# WIPF3 – WAS/WASL interacting protein family member 3, Macaca fascicularis

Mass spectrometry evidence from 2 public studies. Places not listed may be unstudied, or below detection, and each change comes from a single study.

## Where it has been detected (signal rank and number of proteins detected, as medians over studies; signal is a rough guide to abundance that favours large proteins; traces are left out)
- spinal cord | #2200 of 5200 (1 study)
- cerebral cortex | #2200 of 5300 (1 study)

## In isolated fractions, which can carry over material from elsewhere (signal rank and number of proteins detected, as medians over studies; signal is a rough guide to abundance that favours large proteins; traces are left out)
- cerebral cortex, synaptosomes | #1300 of 7900 (1 study)